== metF Methylenetetrahydrofolate reductase, Rhizobium favelukesii ==

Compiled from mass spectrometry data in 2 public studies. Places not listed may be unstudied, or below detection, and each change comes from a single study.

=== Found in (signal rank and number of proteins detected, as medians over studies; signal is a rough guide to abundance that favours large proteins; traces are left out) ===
- cultured cells [#650 of 3300 (1 study)]

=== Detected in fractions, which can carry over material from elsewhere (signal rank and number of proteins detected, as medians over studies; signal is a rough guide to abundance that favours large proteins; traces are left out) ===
- cultured cells, membranes [#290 of 2800 (1 study)]
- cultured cells, cytosol [#500 of 1800 (1 study)]